**putative DNA replication licensing factor (TGGT1_214970) in Toxoplasma gondii**

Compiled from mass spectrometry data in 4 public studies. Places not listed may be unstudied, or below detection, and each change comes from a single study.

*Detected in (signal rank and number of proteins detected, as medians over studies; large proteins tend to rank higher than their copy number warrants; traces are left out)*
- tachyzoites — no. 500 of 4400 (3 studies, 260 to 960)
- cultured cells — no. 1000 of 2600 (1 study)

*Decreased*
- iron depletion (deferoxamine) vs control — Toxoplasma gondii GT1 tachyzoites purified from infected human foreskin fibroblast cultures — 2.5x (n=3)